**Delta-aminolevulinic acid dehydratase (CHLRE_02g091050v5), Chlamydomonas reinhardtii**

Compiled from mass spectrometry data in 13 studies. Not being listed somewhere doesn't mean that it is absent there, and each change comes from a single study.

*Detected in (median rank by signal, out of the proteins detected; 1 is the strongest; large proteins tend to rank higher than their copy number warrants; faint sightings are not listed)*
  cultured cells: #260 of 2600 (12 studies, middle half 200 to 400)

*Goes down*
  very low CO2 (24 h) vs high CO2, in wild type — Chlamydomonas reinhardtii CC-4349 cells grown photoautotrophically — 2.9× (n=6)
  very low CO2 (24 h) vs high CO2, in CP12 deletion mutant — Chlamydomonas reinhardtii CC-4349 cells grown photoautotrophically — 2.1× (n=6)

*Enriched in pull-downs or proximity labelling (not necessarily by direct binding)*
  uL5c-HA pull-down vs untagged control, both at 25 °C — anti-HA pull-downs of plastid ribosomes (uL5c-HA) from Chlamydomonas reinhardtii CC-1690 cells vs anti-HA pull-downs from Chlamydomonas reinhardtii CC-1690 cells without HA-tagged protein — 24× (n=3)